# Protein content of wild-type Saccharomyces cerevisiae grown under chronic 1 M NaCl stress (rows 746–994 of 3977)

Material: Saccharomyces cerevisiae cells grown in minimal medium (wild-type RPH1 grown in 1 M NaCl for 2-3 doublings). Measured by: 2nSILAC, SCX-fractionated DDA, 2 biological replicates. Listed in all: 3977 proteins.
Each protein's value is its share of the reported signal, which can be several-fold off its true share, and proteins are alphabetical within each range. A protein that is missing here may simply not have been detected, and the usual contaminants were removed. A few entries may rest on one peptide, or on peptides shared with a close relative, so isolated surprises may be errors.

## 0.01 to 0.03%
  ACH1 (Acetyl-CoA hydrolase) [P32316]
  ADE13 (Adenylosuccinate lyase) [Q05911]
  ADE57 (Bifunctional purine biosynthetic protein ADE5,7) [P07244]
  ADH6 (NADP-dependent alcohol dehydrogenase 6) [Q04894]
  APE2 (Aminopeptidase 2, mitochondrial) [P32454]
  ASM4 (Nucleoporin ASM4) [Q05166]
  BAP2 (Leu/Val/Ile amino-acid permease) [P38084]
  BDH1 ((R,R)-butanediol dehydrogenase) [P39714]
  BLM10 (Proteasome activator BLM10) [P43583]
  BNI5 (Bud neck protein 5) [P53890]
  BPT1 (Bile pigment transporter 1) [P14772]
  BRE1 (E3 ubiquitin-protein ligase BRE1) [Q07457]
  BRE5 (UBP3-associated protein BRE5) [P53741]
  BUD4 (Bud site selection protein 4) [P47136]
  BUR6 (Negative cofactor 2 complex subunit alpha) [P40096]
  CCT4 (T-complex protein 1 subunit delta) [P39078]
  CMK1 (Calcium/calmodulin-dependent protein kinase I) [P27466]
  CMP2 (Serine/threonine-protein phosphatase 2B catalytic subunit A2) [P14747]
  COQ6 (Ubiquinone biosynthesis monooxygenase COQ6, mitochondrial) [P53318]
  CPR3 (Peptidyl-prolyl cis-trans isomerase C, mitochondrial) [P25719]
  CSR1 (Phosphatidylinositol transfer protein CSR1) [Q06705]
  CWH43 (Protein CWH43) [P25618]
  DHH1 (ATP-dependent RNA helicase DHH1) [P39517]
  DLD1 (D-lactate dehydrogenase [cytochrome] 1, mitochondrial) [P32891]
  DRS1 (ATP-dependent RNA helicase DRS1) [P32892]
  DYS1 (Deoxyhypusine synthase) [P38791]
  ECM33 (Cell wall protein ECM33) [P38248]
  EGT2 (Protein EGT2) [P42835]
  ENA1 (Sodium/potassium exporting P-type ATPase 1) [P13587]
  END3 (Actin cytoskeleton-regulatory complex protein END3) [P39013]
  ESC1 (Silent chromatin protein ESC1) [Q03661]
  EXG1 (Glucan 1,3-beta-glucosidase I/II) [P23776]
  FDC1 (Ferulic acid decarboxylase 1) [Q03034]
  FOL2 (GTP cyclohydrolase 1) [P51601]
  FUN30 (ATP-dependent helicase FUN30) [P31380]
  GAL11 (Mediator of RNA polymerase II transcription subunit 15) [P19659]
  GLC7 (Serine/threonine-protein phosphatase PP1-2) [P32598]
  HEM1 (5-aminolevulinate synthase, mitochondrial) [P09950]
  HOS3 (Histone deacetylase HOS3) [Q02959]
  HRI1 (Protein HRI1) [Q05905]
  HSP10 (10 kDa heat shock protein, mitochondrial) [P38910]
  HTS1 (Histidine--tRNA ligase, mitochondrial) [P07263]
  IBD2 (Protein IBD2) [P53892]
  IDH1 (Isocitrate dehydrogenase [NAD] subunit 1, mitochondrial) [P28834]
  IML2 (Inclusion body clearance protein IML2) [P47031]
  IRC15 (Increased recombination centers protein 15) [Q02733]
  IST2 (Increased sodium tolerance protein 2) [P38250]
  KTR3 (Probable mannosyltransferase KTR3) [P38130]
  KTR4 (Probable mannosyltransferase KTR4) [P38131]
  LAM5 (Membrane-anchored lipid-binding protein LAM5) [P43560]
  LEM3 (Phospholipid-transporting ATPase accessory subunit LEM3) [P42838]
  LEU9 (2-isopropylmalate synthase 2, mitochondrial) [Q12166]
  LRO1 (Phospholipid:diacylglycerol acyltransferase) [P40345]
  LSB3 (LAS seventeen-binding protein 3) [P43603]
  LSM12 (Protein LSM12) [P38828]
  LST8 (Target of rapamycin complex subunit LST8) [P41318]
  LYS1 (Saccharopine dehydrogenase [NAD(+), L-lysine-forming]) [P38998]
  LYS12 (Homoisocitrate dehydrogenase, mitochondrial) [P40495]
  LYS9 (Saccharopine dehydrogenase [NADP(+), L-glutamate-forming]) [P38999]
  MAD1 (Spindle assembly checkpoint component MAD1) [P40957]
  MCM4 (DNA replication licensing factor MCM4) [P30665]
  MHP1 (MAP-homologous protein 1) [P43638]
  MMF1 (Protein MMF1, mitochondrial) [P40185]
  MPT5 (Suppressor protein MPT5) [P39016]
  MRP8 (Uncharacterized protein MRP8) [P35719]
  MRPS35 (Small ribosomal subunit protein mS45) [P53292]
  MRS6 (Rab proteins geranylgeranyltransferase component A) [P32864]
  MSL1 (U2 small nuclear ribonucleoprotein B'') [P40567]
  NCP1 (NADPH--cytochrome P450 reductase) [P16603]
  NOC2 (Nucleolar complex protein 2) [P39744]
  NUS1 (Dehydrodolichyl diphosphate synthase complex subunit NUS1) [Q12063]
  PAA1 (Polyamine N-acetyltransferase 1) [Q12447]
  PAR32 (Protein PAR32) [Q12515]
  PDC2 (Protein PDC2) [P32896]
  PDR5 (Pleiotropic ABC efflux transporter of multiple drugs) [P33302]
  PDX1 (Pyruvate dehydrogenase complex protein X component, mitochondrial) [P16451]
  PEP4 (Saccharopepsin) [P07267]
  PFD1 (Prefoldin subunit 1) [P46988]
  PFY1 (Profilin) [P07274]
  PGM1 (Phosphoglucomutase 1) [P33401]
  PHB2 (Prohibitin-2) [P50085]
  PHO86 (Inorganic phosphate transporter PHO86) [P46956]
  POL5 (rDNA transcriptional regulator POL5) [P39985]
  PRE6 (Proteasome subunit alpha type-4) [P40303]
  PRE9 (Proteasome subunit alpha type-3) [P23638]
  PRS3 (Ribose-phosphate pyrophosphokinase 3) [P38689]
  PRT1 (Eukaryotic translation initiation factor 3 subunit B) [P06103]
  PUP2 (Proteasome subunit alpha type-5) [P32379]
  PUT2 (Delta-1-pyrroline-5-carboxylate dehydrogenase, mitochondrial) [P07275]
  PYK2 (Pyruvate kinase 2) [P52489]
  RAD1 (DNA repair protein RAD1) [P06777]
  RDL1 (Thiosulfate:glutathione sulfurtransferase) [Q12305]
  RDL2 (Thiosulfate sulfurtransferase RDL2, mitochondrial) [Q08742]
  REH1 (Cytoplasmic 60S subunit biogenesis factor REH1) [Q06709]
  RET1 (DNA-directed RNA polymerase III subunit RPC2) [P22276]
  RFA1 (Replication factor A protein 1) [P22336]
  RFC2 (Replication factor C subunit 2) [P40348]
  RGD2 (Rho-GTPase-activating protein RGD2) [P43556]
  RGI1 (Respiratory growth induced protein 1) [P40043]
  RNR4 (Ribonucleoside-diphosphate reductase small chain 2) [P49723]
  ROK1 (ATP-dependent RNA helicase ROK1) [P45818]
  RPB2 (DNA-directed RNA polymerase II subunit RPB2) [P08518]
  RPF2 (Ribosome biogenesis protein RPF2) [P36160]
  RPL26A (Large ribosomal subunit protein uL24A) [P05743]
  RPL39 (Large ribosomal subunit protein eL39) [P04650]
  RPN1 (26S proteasome regulatory subunit RPN1) [P38764]
  RPN2 (26S proteasome regulatory subunit RPN2) [P32565]
  RPN8 (26S proteasome regulatory subunit RPN8) [Q08723]
  RPP2B (Large ribosomal subunit protein P2B) [P02400]
  RPT1 (26S proteasome regulatory subunit 7 homolog) [P33299]
  RRF1 (Ribosome-recycling factor, mitochondrial) [P38771]
  RVB2 (RuvB-like protein 2) [Q12464]
  RVS161 (Reduced viability upon starvation protein 161) [P25343]
  SAM50 (Sorting assembly machinery 50 kDa subunit) [P53969]
  SCL1 (Proteasome subunit alpha type-1) [P21243]
  SCS2 (Vesicle-associated membrane protein-associated protein SCS2) [P40075]
  SCS7 (Ceramide very long chain fatty acid hydroxylase SCS7) [Q03529]
  SEC13 (Protein transport protein SEC13) [Q04491]
  SEC14 (SEC14 cytosolic factor) [P24280]
  SEC20 (Protein transport protein SEC20) [P28791]
  SEC23 (Protein transport protein SEC23) [P15303]
  SEC24 (Protein transport protein SEC24) [P40482]
  SEC27 (Coatomer subunit beta') [P41811]
  SER1 (Phosphoserine aminotransferase) [P33330]
  SFB2 (SED5-binding protein 2) [P53953]
  SGN1 (RNA-binding protein SGN1) [P40561]
  SKG1 (Suppressor of lethality of KEX2 GAS1 double null mutant protein 1) [P36169]
  SKP1 (Suppressor of kinetochore protein 1) [P52286]
  SLU7 (Pre-mRNA-splicing factor SLU7) [Q02775]
  SNF5 (SWI/SNF chromatin-remodeling complex subunit SNF5) [P18480]
  SOG2 (Leucine-rich repeat-containing protein SOG2) [Q08817]
  SOL1 (6-phosphogluconolactonase-like protein 1) [P50278]
  SPC110 (Spindle pole body component 110) [P32380]
  SPT2 (Protein SPT2) [P06843]
  SRP68 (Signal recognition particle subunit SRP68) [P38687]
  STU2 (Protein STU2) [P46675]
  SXM1 (Importin beta SMX1) [Q04175]
  TAF5 (SAGA complex/transcription factor TFIID complex subunit TAF5) [P38129]
  TAO3 (Cell morphogenesis protein PAG1) [P40468]
  TCB1 (Tricalbin-1) [Q12466]
  TIF11 (Eukaryotic translation initiation factor 1A) [P38912]
  TLG2 (t-SNARE affecting a late Golgi compartment protein 2) [Q08144]
  TOS1 (Probable circularly permuted 1,3-beta-glucanase TOS1) [P38288]
  TPO3 (Polyamine transporter 3) [Q06451]
  TPO4 (Polyamine transporter 4) [Q12256]
  TRR1 (Thioredoxin reductase 1) [P29509]
  TUP1 (General transcriptional corepressor TUP1) [P16649]
  TY1B-LR3 (Transposon Ty1-LR3 Gag-Pol polyprotein) [P0C2I6]
  UBP14 (Ubiquitin carboxyl-terminal hydrolase 14) [P38237]
  UBP3 (Ubiquitin carboxyl-terminal hydrolase 3) [Q01477]
  UBP6 (Ubiquitin carboxyl-terminal hydrolase 6) [P43593]
  UNG1 (Uracil-DNA glycosylase) [P12887]
  UTP13 (U3 small nucleolar RNA-associated protein 13) [Q05946]
  VMA13 (V-type proton ATPase subunit H) [P41807]
  VPS13 (Intermembrane lipid transfer protein VPS13) [Q07878]
  VPS75 (Vacuolar protein sorting-associated protein 75) [P53853]
  VTC2 (Vacuolar transporter chaperone complex subunit 2) [P43585]
  WBP1 (Dolichyl-diphosphooligosaccharide--protein glycosyltransferase subunit WBP1) [P33767]
  YAH1 (Adrenodoxin homolog, mitochondrial) [Q12184]
  YFR016C (Uncharacterized protein YFR016C) [P43597]
  YHM2 (Citrate/oxoglutarate carrier protein) [Q04013]
  YJR096W (Uncharacterized oxidoreductase YJR096W) [P47137]
  YJR142W (Uncharacterized protein YJR142W) [P47173]
  YLR352W (F-box protein YLR352W) [Q06479]
  YNL115C (Uncharacterized vacuolar membrane protein YNL115C) [P53925]
  YNL195C (Uncharacterized protein YNL195C) [P40168]
  YPL225W (Protein PBDC1 homolog) [Q08971]
  YPT1 (GTP-binding protein YPT1) [P01123]
  YSC84 (Protein YSC84) [P32793]

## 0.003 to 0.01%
  AAT1 (Aspartate aminotransferase, mitochondrial) [Q01802]
  ABP140 (tRNA(Thr) (cytosine(32)-N(3))-methyltransferase) [Q08641]
  ABZ2 (Aminodeoxychorismate lyase) [Q03266]
  ADE12 (Adenylosuccinate synthetase) [P80210]
  AIP1 (Actin-interacting protein 1) [P46680]
  ANP1 (Mannan polymerase II complex ANP1 subunit) [P32629]
  ARF1 (ADP-ribosylation factor 1) [P11076]
  ARO9 (Aromatic amino acid aminotransferase 2) [P38840]
  AST1 (Protein AST1) [P35183]
  BCH1 (Protein BCH1) [Q05029]
  CBR1 (NADH-cytochrome b5 reductase 1) [P38626]
  CCT7 (T-complex protein 1 subunit eta) [P42943]
  CDC12 (Cell division control protein 12) [P32468]
  COQ5 (2-methoxy-6-polyprenyl-1,4-benzoquinol methylase, mitochondrial) [P49017]
  DLD2 (D-2-hydroxyglutarate--pyruvate transhydrogenase DLD2) [P46681]
  ECM16 (Probable ATP-dependent RNA helicase DHR1) [Q04217]
  ERG28 (Ergosterol biosynthetic protein 28) [P40030]
  FPR3 (Peptidyl-prolyl cis-trans isomerase) [P38911]
  FUR1 (Uracil phosphoribosyltransferase) [P18562]
  GCD10 (tRNA (adenine(58)-N(1))-methyltransferase non-catalytic subunit TRM6) [P41814]
  GCV3 (Glycine cleavage system H protein, mitochondrial) [P39726]
  GPA1 (Guanine nucleotide-binding protein alpha-1 subunit) [P08539]
  GRH1 (GRASP65 homolog protein 1) [Q04410]
  GUK1 (Guanylate kinase) [P15454]
  HSP26 (Heat shock protein 26) [P15992]
  INH1 (F(1)-ATPase inhibitor IF(1), mitochondrial) [P01097]
  IRA2 (Inhibitory regulator protein IRA2) [P19158]
  IRR1 (Cohesin subunit SCC3) [P40541]
  IVY1 (Protein IVY1) [Q04934]
  JIP4 (Uncharacterized protein JIP4) [Q03361]
  MIR1 (Mitochondrial phosphate carrier protein) [P23641]
  MLP1 (Protein MLP1) [Q02455]
  MNN4 (Mannosyltransferase regulator 4) [P36044]
  MSO1 (Protein MSO1) [P53604]
  MVD1 (Diphosphomevalonate decarboxylase) [P32377]
  MXR2 (Peptide methionine sulfoxide reductase 2) [P25566]
  NAT1 (N-terminal acetyltransferase A complex subunit NAT1) [P12945]
  NDE1 (External NADH-ubiquinone oxidoreductase 1, mitochondrial) [P40215]
  NPL3 (Serine/arginine (SR)-type shuttling mRNA binding protein NPL3) [Q01560]
  OTU1 (Ubiquitin thioesterase OTU1) [P43558]
  PBP1 (PAB1-binding protein 1) [P53297]
  PCT1 (Choline-phosphate cytidylyltransferase) [P13259]
  PET123 (Small ribosomal subunit protein mS26) [P17558]
  PRC1 (Carboxypeptidase Y) [P00729]
  PRE5 (Proteasome subunit alpha type-6) [P40302]
  PRE8 (Proteasome subunit alpha type-2) [P23639]
  PRO3 (Pyrroline-5-carboxylate reductase) [P32263]
  PUF3 (mRNA-binding protein PUF3) [Q07807]
  RET2 (Coatomer subunit delta) [P43621]
  RIM1 (Single-stranded DNA-binding protein RIM1, mitochondrial) [P32445]
  RPC34 (DNA-directed RNA polymerase III subunit RPC6) [P32910]
  RPL31B (Large ribosomal subunit protein eL31B) [P0C2H9]
  RPL37B (Large ribosomal subunit protein eL37B) [P51402]
  RPR2 (Ribonuclease P protein subunit RPR2) [P40571]
  RPS26B (Small ribosomal subunit protein eS26B) [P39939]
  RPT5 (26S proteasome regulatory subunit 6A) [P33297]
  SAC1 (Phosphatidylinositol-3-phosphatase SAC1) [P32368]
  SAC7 (GTPase-activating protein SAC7) [P17121]
  SHE10 (Outer spore wall assembly protein SHE10) [P53075]
  SIF2 (SIR4-interacting protein SIF2) [P38262]
  SMT3 (Ubiquitin-like protein SMT3) [Q12306]
  SNT1 (Probable DNA-binding protein SNT1) [P25357]
  SOP4 (Protein SOP4) [P39543]
  SPA2 (Protein SPA2) [P23201]
  STE12 (Protein STE12) [P13574]
  TFB1 (General transcription and DNA repair factor IIH subunit TFB1) [P32776]
  TRX1 (Thioredoxin-1) [P22217]
  TUB1 (Tubulin alpha-1 chain) [P09733]
  URB2 (Nucleolar pre-ribosomal-associated protein 2) [P47108]
  UTR1 (NAD(+) kinase) [P21373]
  VIP1 (Inositol hexakisphosphate and diphosphoinositol-pentakisphosphate kinase) [Q06685]
  VPS17 (Vacuolar protein sorting-associated protein 17) [P32913]
  VPS4 (Vacuolar protein sorting-associated protein 4) [P52917]
  YCP4 (Flavoprotein-like protein YCP4) [P25349]
  YCR023C (Major facilitator superfamily domain-containing protein YCR023C) [P25351]
  YER156C (MYG1 protein YER156C) [P40093]
  YLR179C (Uncharacterized protein YLR179C) [Q06252]
  YML020W (Uncharacterized protein YML020W) [Q03722]
  YPR1 (Aldehyde reductase YPR1) [Q12458]
  ZIM17 (Mitochondrial protein import protein ZIM17) [P42844]